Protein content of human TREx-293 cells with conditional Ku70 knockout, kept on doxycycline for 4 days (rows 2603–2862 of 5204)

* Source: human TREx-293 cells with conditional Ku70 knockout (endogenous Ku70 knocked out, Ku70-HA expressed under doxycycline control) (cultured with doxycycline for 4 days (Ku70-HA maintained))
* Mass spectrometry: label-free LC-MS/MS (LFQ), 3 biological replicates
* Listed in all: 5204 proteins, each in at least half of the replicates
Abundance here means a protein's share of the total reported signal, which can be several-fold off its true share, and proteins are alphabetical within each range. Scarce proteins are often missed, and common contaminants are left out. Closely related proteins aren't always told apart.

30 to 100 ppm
ATP6V1F (V-type proton ATPase subunit F) [Q16864]; CUTA (Protein CutA) [O60888]; DCAF13 (DDB1- and CUL4-associated factor 13) [Q9NV06]; GABPA (GA-binding protein alpha chain) [Q06546]; MBNL1 (Muscleblind-like protein 1) [Q9NR56]; MIX23 (Protein MIX23) [Q4VC31]; MRPL48 (Large ribosomal subunit protein mL48) [Q96GC5]; ORC2 (Origin recognition complex subunit 2) [Q13416]; POM121C (Nuclear envelope pore membrane protein POM 121C) [A8CG34]; PRPSAP1 (Phosphoribosyl pyrophosphate synthase-associated protein 1) [Q14558]; RAB11FIP1 (Rab11 family-interacting protein 1) [Q6WKZ4]; SCAF8 (SR-related and CTD-associated factor 8) [Q9UPN6]; SGTB (Small glutamine-rich tetratricopeptide repeat-containing protein beta) [Q96EQ0]; SHMT1 (Serine hydroxymethyltransferase, cytosolic) [P34896]; SZRD1 (SUZ RNA-binding domain-containing) [Q7Z422]; UBA5 (Ubiquitin-like modifier-activating enzyme 5) [Q9GZZ9]; ZC3H18 (Zinc finger CCCH domain-containing protein 18) [Q86VM9].

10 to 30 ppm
AAMP (Angio-associated migratory cell protein) [Q13685]; ABCF3 (ATP-binding cassette sub-family F member 3) [Q9NUQ8]; ACBD5 (Acyl-CoA-binding domain-containing protein 5) [Q5T8D3]; ACTR10 (Actin-related protein 10) [Q9NZ32]; AK3 (GTP:AMP phosphotransferase AK3, mitochondrial) [Q9UIJ7]; AK6 (Adenylate kinase isoenzyme 6) [Q9Y3D8]; ALCAM (CD166 antigen) [Q13740]; APP (Amyloid-beta precursor protein) [P05067]; ARHGEF7 (Rho guanine nucleotide exchange factor 7) [Q14155]; ARIH1 (E3 ubiquitin-protein ligase ARIH1) [Q9Y4X5]; ASPSCR1 (Tether containing UBX domain for GLUT4) [Q9BZE9]; ATAD2 (ATPase family AAA domain-containing protein 2) [Q6PL18]; BAIAP2L1 (BAR/IMD domain-containing adapter protein 2-like 1) [Q9UHR4]; BAK1 (Bcl-2 homologous antagonist/killer) [Q16611]; BCAT1 (Branched-chain-amino-acid aminotransferase, cytosolic) [P54687]; BPNT2 (Golgi-resident adenosine 3',5'-bisphosphate 3'-phosphatase) [Q9NX62].
BUD23 (18S rRNA (guanine-N(7))-methyltransferase) [O43709]; C11orf98 (Uncharacterized protein C11orf98) [E9PRG8]; C9orf78 (Splicing factor C9orf78) [Q9NZ63]; CADM1 (Cell adhesion molecule 1) [Q9BY67]; CAMK1 (Calcium/calmodulin-dependent protein kinase type 1) [Q14012]; CAPN7 (Calpain-7) [Q9Y6W3]; CCDC22 (Coiled-coil domain-containing protein 22) [O60826]; CCDC43 (Coiled-coil domain-containing protein 43) [Q96MW1]; CCDC97 (Coiled-coil domain-containing protein 97) [Q96F63]; CCNT1 (Cyclin-T1) [O60563]; CDC16 (Cell division cycle protein 16 homolog) [Q13042]; CDH2 (Cadherin-2) [P19022]; CDIPT (CDP-diacylglycerol--inositol 3-phosphatidyltransferase) [O14735]; CDK6 (Cyclin-dependent kinase 6) [Q00534]; CIAO1 (Probable cytosolic iron-sulfur protein assembly protein CIAO1) [O76071]; CIP2A (Protein CIP2A) [Q8TCG1].
CLNS1A (Methylosome subunit pICln) [P54105]; CMSS1 (Protein CMSS1) [Q9BQ75]; CNOT7 (CCR4-NOT transcription complex subunit 7) [Q9UIV1]; CNPY3 (Protein canopy homolog 3) [Q9BT09]; COG6 (Conserved oligomeric Golgi complex subunit 6) [Q9Y2V7]; CUX1 (Homeobox protein cut-like 1) [P39880]; DBT (Lipoamide acyltransferase component of branched-chain alpha-keto acid dehydrogenase complex, mitochondrial) [P11182]; DCAF1 (DDB1- and CUL4-associated factor 1) [Q9Y4B6]; DDX10 (Probable ATP-dependent RNA helicase DDX10) [Q13206]; DHCR7 (7-dehydrocholesterol reductase) [Q9UBM7]; DHRS7 (Dehydrogenase/reductase SDR family member 7) [Q9Y394]; DHRS7B (Dehydrogenase/reductase SDR family member 7B) [Q6IAN0]; DHX57 (Putative ATP-dependent RNA helicase DHX57) [Q6P158]; DHX8 (ATP-dependent RNA helicase DHX8) [Q14562]; DNAJC11 (DnaJ homolog subfamily C member 11) [Q9NVH1]; DPP9 (Dipeptidyl peptidase 9) [Q86TI2].
DPYSL4 (Dihydropyrimidinase-related protein 4) [O14531]; DRAP1 (Dr1-associated corepressor) [Q14919]; DVL2 (Segment polarity protein dishevelled homolog DVL-2) [O14641]; ENOPH1 (Enolase-phosphatase E1) [Q9UHY7]; EPS8 (Epidermal growth factor receptor kinase substrate 8) [Q12929]; ERGIC1 (Endoplasmic reticulum-Golgi intermediate compartment protein 1) [Q969X5]; ERLEC1 (Endoplasmic reticulum lectin 1) [Q96DZ1]; ERLIN1 (Erlin-1) [O75477]; EXOC2 (Exocyst complex component 2) [Q96KP1]; EXOC6 (Exocyst complex component 6) [Q8TAG9]; EXOC8 (Exocyst complex component 8) [Q8IYI6]; EXOSC5 (Exosome complex component RRP46) [Q9NQT4]; EXOSC8 (Exosome complex component RRP43) [Q96B26]; FAF1 (FAS-associated factor 1) [Q9UNN5]; FAM241A (Uncharacterized protein FAM241A) [Q8N8J7]; FCHO2 (F-BAR domain only protein 2) [Q0JRZ9].
FHOD1 (FH1/FH2 domain-containing protein 1) [Q9Y613]; FNTA (Protein farnesyltransferase/geranylgeranyltransferase type-1 subunit alpha) [P49354]; FRYL (Protein furry homolog-like) [O94915]; GET4 (Golgi to ER traffic protein 4 homolog) [Q7L5D6]; GFUS (GDP-L-fucose synthase) [Q13630]; GIT1 (ARF GTPase-activating protein GIT1) [Q9Y2X7]; GNPNAT1 (Glucosamine 6-phosphate N-acetyltransferase) [Q96EK6]; GPATCH4 (G patch domain-containing protein 4) [Q5T3I0]; GSN (Gelsolin) [P06396]; GTF2B (Transcription initiation factor IIB) [Q00403]; HAUS6 (HAUS augmin-like complex subunit 6) [Q7Z4H7]; HIGD2A (HIG1 domain family member 2A, mitochondrial) [Q9BW72]; IDH3G (Isocitrate dehydrogenase [NAD] subunit gamma, mitochondrial) [P51553]; IMP3 (U3 small nucleolar ribonucleoprotein protein IMP3) [Q9NV31]; IMP4 (U3 small nucleolar ribonucleoprotein protein IMP4) [Q96G21]; ISY1 (Pre-mRNA-splicing factor ISY1 homolog) [Q9ULR0].
ITGA2 (Integrin alpha-2) [P17301]; JMJD6 (Bifunctional arginine demethylase and lysyl-hydroxylase JMJD6) [Q6NYC1]; KATNA1 (Katanin p60 ATPase-containing subunit A1) [O75449]; KCTD15 (BTB/POZ domain-containing protein KCTD15) [Q96SI1]; KIF20B (Kinesin-like protein KIF20B) [Q96Q89]; KIN (DNA/RNA-binding protein KIN17) [O60870]; LAMB1 (Laminin subunit beta-1) [P07942]; LMF2 (Lipase maturation factor 2) [Q9BU23]; LNPEP (Leucyl-cystinyl aminopeptidase) [Q9UIQ6]; LNPK (Endoplasmic reticulum junction formation protein lunapark) [Q9C0E8]; LSM14B (Protein LSM14 homolog B) [Q9BX40]; LSM7 (U6 snRNA-associated Sm-like protein LSm7) [Q9UK45]; LSM8 (U6 snRNA-associated Sm-like protein LSm8) [O95777]; LUZP1 (Leucine zipper protein 1) [Q86V48]; LYPLA2 (Acyl-protein thioesterase 2) [O95372]; MAP4K4 (Mitogen-activated protein kinase kinase kinase kinase 4) [O95819].
MAP7D3 (MAP7 domain-containing protein 3) [Q8IWC1]; MFN2 (Mitofusin-2) [O95140]; MICU2 (Calcium uptake protein 2, mitochondrial) [Q8IYU8]; MKRN2 (E3 ubiquitin-protein ligase makorin-2) [Q9H000]; MMAB (Corrinoid adenosyltransferase MMAB) [Q96EY8]; MMGT1 (ER membrane protein complex subunit 5) [Q8N4V1]; MMTAG2 (Multiple myeloma tumor-associated protein 2) [Q9BU76]; MOSPD2 (Motile sperm domain-containing protein 2) [Q8NHP6]; MPG (DNA-3-methyladenine glycosylase) [P29372]; MPP1 (55 kDa erythrocyte membrane protein) [Q00013]; MRPL14 (Large ribosomal subunit protein uL14m) [Q6P1L8]; MRPL21 (Large ribosomal subunit protein bL21m) [Q7Z2W9]; MRPL38 (Large ribosomal subunit protein mL38) [Q96DV4]; MRPL41 (Large ribosomal subunit protein mL41) [Q8IXM3]; MRPL43 (Large ribosomal subunit protein mL43) [Q8N983]; MRPS18B (Small ribosomal subunit protein mS40) [Q9Y676].
MRPS28 (Small ribosomal subunit protein bS1m) [Q9Y2Q9]; MRPS6 (Small ribosomal subunit protein bS6m) [P82932]; MSH3 (DNA mismatch repair protein Msh3) [P20585]; MTMR1 (Phosphatidylinositol-3-phosphate phosphatase MTMR1) [Q13613]; MTPAP (Poly(A) RNA polymerase, mitochondrial) [Q9NVV4]; MTR (Methionine synthase) [Q99707]; MYO18A (Unconventional myosin-XVIIIa) [Q92614]; MYO1E (Unconventional myosin-Ie) [Q12965]; NDUFB8 (NADH dehydrogenase [ubiquinone] 1 beta subcomplex subunit 8, mitochondrial) [O95169]; NEB (Nebulin) [P20929]; NECTIN2 (Nectin-2) [Q92692]; NEDD1 (Protein NEDD1) [Q8NHV4]; NFS1 (Cysteine desulfurase) [Q9Y697]; NIF3L1 (NIF3-like protein 1) [Q9GZT8]; NIPSNAP2 (Protein NipSnap homolog 2) [O75323]; NOL7 (U3 small nucleolar RNA-associated protein NOL7) [Q9UMY1].
NT5C3A (Cytosolic 5'-nucleotidase 3A) [Q9H0P0]; NUBP2 (Cytosolic Fe-S cluster assembly factor NUBP2) [Q9Y5Y2]; NUDT15 (Nucleotide triphosphate diphosphatase NUDT15) [Q9NV35]; NUDT16L1 (Tudor-interacting repair regulator protein) [Q9BRJ7]; NUF2 (Kinetochore protein Nuf2) [Q9BZD4]; NUP42 (Nucleoporin NUP42) [O15504]; OCLN (Occludin) [Q16625]; OSBPL9 (Oxysterol-binding protein-related protein 9) [Q96SU4]; OSTC (Oligosaccharyltransferase complex subunit OSTC) [Q9NRP0]; OTUD5 (OTU domain-containing protein 5) [Q96G74]; OTULIN (Ubiquitin thioesterase otulin) [Q96BN8]; P3H1 (Prolyl 3-hydroxylase 1) [Q32P28]; PALD1 (Paladin) [Q9ULE6]; PARVA (Alpha-parvin) [Q9NVD7]; PC (Pyruvate carboxylase, mitochondrial) [P11498]; PDLIM3 (PDZ and LIM domain protein 3) [Q53GG5].
PEF1 (Peflin) [Q9UBV8]; PGGT1B (Geranylgeranyl transferase type-1 subunit beta) [P53609]; PHKA1 (Phosphorylase b kinase regulatory subunit alpha, skeletal muscle isoform) [P46020]; PIGK (GPI-anchor transamidase) [Q92643]; PKHD1L1 (Fibrocystin-L) [Q86WI1]; PLOD2 (Procollagen-lysine,2-oxoglutarate 5-dioxygenase 2) [O00469]; PLOD3 (Multifunctional procollagen lysine hydroxylase and glycosyltransferase LH3) [O60568]; PLPBP (Pyridoxal phosphate homeostasis protein) [O94903]; PLXNB2 (Plexin-B2) [O15031]; PMVK (Phosphomevalonate kinase) [Q15126]; POLA2 (DNA polymerase alpha subunit B) [Q14181]; POLR1D (DNA-directed RNA polymerases I and III subunit RPAC2) [P0DPB6]; POLR2G (DNA-directed RNA polymerase II subunit RPB7) [P62487]; POLR2J/POLR2J2 (DNA-directed RNA polymerase II subunit RPB11-a) [P52435]; POU2F1 (POU domain, class 2, transcription factor 1) [P14859]; PPP2R5E (Serine/threonine-protein phosphatase 2A 56 kDa regulatory subunit epsilon isoform) [Q16537].
PPP6R1 (Serine/threonine-protein phosphatase 6 regulatory subunit 1) [Q9UPN7]; PRCP (Lysosomal Pro-X carboxypeptidase) [P42785]; PREB (Guanine nucleotide-exchange factor SEC12) [Q9HCU5]; PREPL (Prolyl endopeptidase-like) [Q4J6C6]; PRKAR2B (cAMP-dependent protein kinase type II-beta regulatory subunit) [P31323]; PRUNE1 (Exopolyphosphatase PRUNE1) [Q86TP1]; PSMG3 (Proteasome assembly chaperone 3) [Q9BT73]; PSMG4 (Proteasome assembly chaperone 4) [Q5JS54]; PTK7 (Inactive tyrosine-protein kinase 7) [Q13308]; PTP4A1 (Protein tyrosine phosphatase type IVA 1) [Q93096]; PTPN9 (Tyrosine-protein phosphatase non-receptor type 9) [P43378]; RAB13 (Ras-related protein Rab-13) [P51153]; RAB35 (Ras-related protein Rab-35) [Q15286]; RAB5B (Ras-related protein Rab-5B) [P61020]; RABGGTB (Geranylgeranyl transferase type-2 subunit beta) [P53611]; RAF1 (RAF proto-oncogene serine/threonine-protein kinase) [P04049].
REPS1 (RalBP1-associated Eps domain-containing protein 1) [Q96D71]; RFX1 (MHC class II regulatory factor RFX1) [P22670]; RGS10 (Regulator of G-protein signaling 10) [O43665]; RHOG (Rho-related GTP-binding protein RhoG) [P84095]; RIC8A (Chaperone Ric-8A) [Q9NPQ8]; RIMOC1 (RAB7A-interacting MON1-CCZ1 complex subunit 1) [A6NDU8]; RIOX1 (Ribosomal oxygenase 1) [Q9H6W3]; RNF114 (E3 ubiquitin-protein ligase RNF114) [Q9Y508]; RNGTT (mRNA-capping enzyme) [O60942]; RTF1 (RNA polymerase-associated protein RTF1 homolog) [Q92541]; RTL8C/RTL8B (Retrotransposon Gag-like protein 8C) [A6ZKI3]; S100A11 (Protein S100-A11) [P31949]; S100A13 (Protein S100-A13) [Q99584]; SAP18 (Histone deacetylase complex subunit SAP18) [O00422]; SAR1B (Small COPII coat GTPase SAR1B) [Q9Y6B6]; SARM1 (NAD(+) hydrolase SARM1) [Q6SZW1].
SBF1 (Myotubularin-related protein 5) [O95248]; SCPEP1 (Retinoid-inducible serine carboxypeptidase) [Q9HB40]; SDAD1 (Protein SDA1 homolog) [Q9NVU7]; SEPTIN8 (Septin-8) [Q92599]; SFSWAP (Splicing factor, suppressor of white-apricot homolog) [Q12872]; SKP2 (S-phase kinase-associated protein 2) [Q13309]; SLC29A1 (Equilibrative nucleoside transporter 1) [Q99808]; SLC39A14 (Metal cation symporter ZIP14) [Q15043]; SLTM (SAFB-like transcription modulator) [Q9NWH9]; SMAP1 (Stromal membrane-associated protein 1) [Q8IYB5]; SNF8 (Vacuolar-sorting protein SNF8) [Q96H20]; SPATS2L (SPATS2-like protein) [Q9NUQ6]; SRSF4 (Serine/arginine-rich splicing factor 4) [Q08170]; STAU2 (Double-stranded RNA-binding protein Staufen homolog 2) [Q9NUL3]; STIM1 (Stromal interaction molecule 1) [Q13586]; STX4 (Syntaxin-4) [Q12846].
STXBP3 (Syntaxin-binding protein 3) [O00186]; SUMF2 (Inactive C-alpha-formylglycine-generating enzyme 2) [Q8NBJ7]; SUZ12 (Polycomb protein SUZ12) [Q15022]; TARBP1 (tRNA (guanosine(18)-2'-O)-methyltransferase TARBP1) [Q13395]; TBC1D10B (TBC1 domain family member 10B) [Q4KMP7]; TBL1XR1 (F-box-like/WD repeat-containing protein TBL1XR1) [Q9BZK7]; TFDP1 (Transcription factor Dp-1) [Q14186]; THUMPD3 (tRNA (guanine(6)-N(2))-methyltransferase THUMP3) [Q9BV44]; TIMELESS (Protein timeless homolog) [Q9UNS1]; TIMMDC1 (Complex I assembly factor TIMMDC1, mitochondrial) [Q9NPL8]; TMEM70 (Transmembrane protein 70, mitochondrial) [Q9BUB7]; TMX3 (Protein disulfide-isomerase TMX3) [Q96JJ7]; TPMT (Thiopurine S-methyltransferase) [P51580]; TSG101 (Tumor susceptibility gene 101 protein) [Q99816]; TST (Thiosulfate sulfurtransferase) [Q16762]; TUT7 (Terminal uridylyltransferase 7) [Q5VYS8].
UBA3 (NEDD8-activating enzyme E1 catalytic subunit) [Q8TBC4]; UBE2Q1 (Ubiquitin-conjugating enzyme E2 Q1) [Q7Z7E8]; UBE3A (Ubiquitin-protein ligase E3A) [Q05086]; UBL5 (Ubiquitin-like protein 5) [Q9BZL1]; UBQLN4 (Ubiquilin-4) [Q9NRR5]; UBXN6 (UBX domain-containing protein 6) [Q9BZV1]; UNG (Uracil-DNA glycosylase) [P13051]; UQCC1 (Ubiquinol-cytochrome c reductase complex assembly factor 1) [Q9NVA1]; USP19 (Ubiquitin carboxyl-terminal hydrolase 19) [O94966]; VAC14 (Protein VAC14 homolog) [Q08AM6]; VIRMA (Protein virilizer homolog) [Q69YN4]; VPS36 (Vacuolar protein-sorting-associated protein 36) [Q86VN1]; WBP2 (WW domain-binding protein 2) [Q969T9]; WDR41 (WD repeat-containing protein 41) [Q9HAD4]; WDR48 (WD repeat-containing protein 48) [Q8TAF3]; WDR74 (WD repeat-containing protein 74) [Q6RFH5].
YIF1B (Protein YIF1B) [Q5BJH7]; YJU2 (Splicing factor YJU2) [Q9BW85]; ZNF512 (Zinc finger protein 512) [Q96ME7].